## Plasmodium falciparum PF3D7_1462700, Cytochrome c1, putative [Q8I6U9]

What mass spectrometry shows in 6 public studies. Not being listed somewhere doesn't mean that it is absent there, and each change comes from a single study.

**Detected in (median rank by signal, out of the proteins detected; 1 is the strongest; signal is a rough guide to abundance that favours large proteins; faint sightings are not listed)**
- stage V gametocytes; #180 of 2300 (1 study)
- cultured cells (Plasmodium falciparum with Homo sapiens); #410 of 2500 (1 study)
- gametocytes; #770 of 4300 (1 study)
- cultured cells; #860 of 3800 (2 studies, 550 to 1200)
- asexual blood stage (Plasmodium falciparum with Homo sapiens); #2600 of 5900 (1 study)

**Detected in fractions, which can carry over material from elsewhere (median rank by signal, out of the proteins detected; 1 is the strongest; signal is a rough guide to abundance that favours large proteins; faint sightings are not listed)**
- gametocytes, 35-45% sucrose fraction; #84 of 1700 (1 study)
- gametocytes, 45-60% sucrose fraction; #100 of 1700 (1 study)
- gametocytes, 25-35% sucrose fraction; #300 of 1600 (1 study)

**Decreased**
- GD1 knockout vs wild type, day 5 — Plasmodium falciparum gametocytes in cultured human red blood cells — 1.8-fold (n=5)